Mus musculus Mark1 (Serine/threonine-protein kinase MARK1)

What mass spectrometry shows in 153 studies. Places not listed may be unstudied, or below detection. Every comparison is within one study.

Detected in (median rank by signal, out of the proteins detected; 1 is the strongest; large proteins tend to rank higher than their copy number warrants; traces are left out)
- thalamus [#800 of 8800 (1 study)]
- midbrain [#830 of 5100 (1 study)]
- cortical neurons (Mus musculus with West Nile virus) [#1200 of 4800 (1 study)]
- striatum [#1300 of 5700 (7 studies, 680 to 1600)]
- nucleus pulposus [#1200 of 4300 (1 study)]
- ventral tegmental area [#1100 of 3200 (1 study)]
- olfactory bulb [#1500 of 5200 (2 studies, 1400 to 1500)]
- prefrontal cortex [#1500 of 5600 (4 studies, 1100 to 2000)]
- corpus callosum [#1500 of 5100 (2 studies, 820 to 2100)]
- dentate gyrus [#1400 of 4700 (1 study)]
- cerebral cortex [#1500 of 5000 (13 studies, middle half 940 to 1800)]
- hypothalamus [#1800 of 6300 (5 studies, 1500 to 3300)]
- frontal cortex [#1600 of 5400 (2 studies, 1300 to 2000)]
- motor cortex [#1100 of 2100 (1 study)]
- cortical neurons [#1900 of 5800 (6 studies, 1200 to 2600)]
- brain [#1800 of 5100 (41 studies, middle half 1200 to 2200)]
- primary neurons [#2500 of 9200 (1 study)]
- spinal cord [#1700 of 3500 (3 studies, 1500 to 2200)]
- kidney glomerulus [#2800 of 8800 (1 study)]
- ovary [#2700 of 7900 (1 study)]
- cortex [#2000 of 4200 (3 studies, 1400 to 3600)]
- hippocampus [#2200 of 4900 (30 studies, middle half 1500 to 2500)]
- nucleus accumbens [#1900 of 3600 (2 studies, 1100 to 2700)]
- cerebellum [#2600 of 6600 (5 studies, 1500 to 3000)]
- brainstem [#2300 of 5000 (2 studies)]
- cultured hippocampal neurons [#2100 of 4400 (1 study)]
- aorta [#2200 of 4600 (2 studies)]
- embryo head [#2800 of 7400 (1 study)]
- thoracic aorta [#3100 of 7900 (1 study)]
- hippocampal neurons [#3100 of 7300 (2 studies, 2700 to 3400)]
- retina [#3200 of 7300 (1 study)]
- forebrain excitatory neurons [#2700 of 4700 (1 study)]
- embryonic cerebral cortex [#3200 of 6200 (2 studies, 2600 to 3800)]
- astrocytes [#3300 of 6200 (1 study)]
- dentate gyrus granule cell layer [#2600 of 3700 (1 study)]
- NIH-3T3 cells [#3200 of 5700 (1 study)]
- neocortex [#3100 of 5100 (1 study)]
- kidney [#4200 of 8200 (2 studies, 4000 to 4400)]
- liver [#4300 of 7900 (3 studies, 3900 to 5300)]
- forebrain [#4800 of 7600 (1 study)]
- glomeruli [#6600 of 9700 (1 study)]

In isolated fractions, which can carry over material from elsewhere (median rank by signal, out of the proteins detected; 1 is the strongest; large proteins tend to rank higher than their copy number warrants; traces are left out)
- cerebral cortex, synaptoneurosomes [#1100 of 8600 (1 study)]
- brain, membranes [#890 of 4300 (2 studies, 830 to 950)]
- frontal cortex, synaptosomes [#820 of 3000 (1 study)]
- hippocampus, synaptosomes [#1100 of 5000 (1 study)]
- inferior colliculus, synaptosome-enriched P2 fraction [#1100 of 4700 (1 study)]
- brain, synaptoneurosomes [#1100 of 4300 (1 study)]
- striatum, synaptosomes [#1600 of 7800 (1 study)]
- cerebral cortex, synaptosomes [#1800 of 6400 (2 studies, 1400 to 2100)]
- cerebral cortex, cytosol [#2100 of 8200 (1 study)]

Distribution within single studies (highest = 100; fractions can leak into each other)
- brain 100, liver 19, kidney 19
- brain 100, liver 23, kidney 22
- brain 100, subcutaneous white adipose tissue 20, stomach 19, large intestine 18, down to spleen 12
- frontal cortex 100, striatum 98, tectum 92, olfactory bulb 78, down to cerebellum 42

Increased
- 450 mOsm/l medium vs 350 mOsm/l control, both at 37 °C, in quiescent primary lung fibroblasts from mice, grown to confluence in culture: 1.8x (n=2)
- E15.5 vs E14, in neocortex lysate of CD-1 mice: 1.8x (n=3)
- zygotene vs leptotene spermatocytes, in sorted male germ cells from mouse testis: 5x (n=3)

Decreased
- DSS colitis day 10 vs healthy, in decellularized extracellular matrix of colon from mice: 2.4x (n=5)
- DSS colitis day 80 vs healthy, in decellularized extracellular matrix of colon from mice: 2x (n=5)
- postnatal day 5 vs day 2, in oocytes isolated from mouse ovaries: 1.7x (n=6)
- round spermatids vs late diplotene spermatocytes, in sorted male germ cells from mouse testis: 2.2x (n=3)
- anti-IL-17RA antibody vs vehicle gel, both with imiquimod, in back skin of adult mice: 2.3x (n=6)

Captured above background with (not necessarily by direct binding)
- PKA phospho-substrate antibody pull-down vs IgG control, in anti-PKA phospho-substrate (RRXS/T) pull-downs from wild-type mouse brain: quantified only in PKA substrate IP (n=4)
- anti-14-3-3θ pull-down vs rabbit IgG pull-down in Cre control mice, in anti-14-3-3θ pull-downs from cortex of 3-month-old mice vs rabbit IgG control pull-downs from cortex of 3-month-old mice: quantified only in Cre control (n=12)

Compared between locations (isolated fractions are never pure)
- brain capillary fraction vs whole brain lysate, in Mus musculus: 1.7x lower (n=4)
- isolated brain endothelial cells vs full brain tissue, in Mus musculus: 21x lower (n=4)
- cerebellum vs frontal cortex, in Mus musculus: 2.4x lower (n=8)
- hippocampus vs cerebral cortex, in Mus musculus: 1.6x lower (n=16)
- kidney vs brain, in Mus musculus: 5.3x lower (n=2)
- kidney vs brain, in Mus musculus: 4.6x lower (n=2)
- liver vs brain, in Mus musculus: 5.2x lower (n=2)
- liver vs brain, in Mus musculus: 4.4x lower (n=2)
- nucleus vs cytosol, in mouse neural stem cells: 1.6x lower (n=4)

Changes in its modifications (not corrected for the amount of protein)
- S403 phosphorylation (Q8VHJ5): P301S (PS19) tauopathy model vs wild type, in brain (anterior left hemisphere) of mice: 2.2x higher (n=4)
- S475 phosphorylation (Q8VHJ5): high KCl (56 mM, 5 min) vs low KCl (5.6 mM, 5 min), in cultured hippocampal neurons from mouse embryos (DIV21): 3.3x lower (n=4)
- S488 phosphorylation (Q8VHJ5): high KCl (56 mM, 5 min) vs low KCl (5.6 mM, 5 min), in cultured hippocampal neurons from mouse embryos (DIV21): 2.8x lower (n=4)
- S666 phosphorylation (Q8VHJ5): high KCl (56 mM, 5 min) vs low KCl (5.6 mM, 5 min), in cultured hippocampal neurons from mouse embryos (DIV21): 1.9x higher (n=4)
- T465 phosphorylation (Q8VHJ5): high KCl (56 mM, 5 min) vs low KCl (5.6 mM, 5 min), in cultured hippocampal neurons from mouse embryos (DIV21): 1.3x lower (n=4)